## UDP-glucose 6-dehydrogenase (rkpK) in Bordetella pertussis

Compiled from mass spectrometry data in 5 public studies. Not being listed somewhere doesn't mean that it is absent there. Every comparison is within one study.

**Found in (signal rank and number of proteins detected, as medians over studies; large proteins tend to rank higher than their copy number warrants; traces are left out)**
• cultured cells  rank 510 of 1500 (3 studies, 400 to 670)

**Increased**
• Bordetella pertussis Tohama I cultured in Steiner-Scholte medium; hfq deletion vs wild type, both in iron-replete medium: 10-fold (n=4)
• Bordetella pertussis Tohama I cultured in Steiner-Scholte medium; iron-depleted vs iron-replete medium, wild type: 2.3-fold (n=4)
• Bordetella pertussis Tohama I cells from batch bioreactor cultures in chemically defined Stainer-Scholte-derived medium; 18 h 45 min vs 12 h of batch culture: 1.7-fold (n=3)

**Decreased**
• Bordetella pertussis Tohama I cultured in Steiner-Scholte medium; iron-depleted vs iron-replete medium, hfq mutant: 4-fold (n=4)